Title: Sus scrofa UBE2J1 – E2 ubiquitin-conjugating enzyme [A0A287AH57]

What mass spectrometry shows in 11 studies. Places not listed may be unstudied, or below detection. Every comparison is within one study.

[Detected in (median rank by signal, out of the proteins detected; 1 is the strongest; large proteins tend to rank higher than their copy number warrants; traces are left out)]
* pancreas; rank 2000 of 6500 (2 studies, 2000 to 2100)
* ileum; rank 1500 of 3300 (1 study)
* cecum; rank 1700 of 3500 (1 study)
* granulosa cells; rank 1900 of 3700 (2 studies, 1800 to 1900)
* peripheral blood mononuclear cells; rank 1700 of 2800 (1 study)
* duodenum; rank 1900 of 3500 (1 study)
* jejunum; rank 1900 of 3500 (1 study)
* endometrium; rank 2400 of 5100 (1 study)
* pituitary gland; rank 2800 of 6400 (1 study)
* proximal colon; rank 2100 of 3500 (1 study)
* anterior pituitary cells; rank 3100 of 6400 (1 study)
* pancreatic ductal organoids; rank 4200 of 8300 (1 study)
* liver; rank 3400 of 5600 (1 study)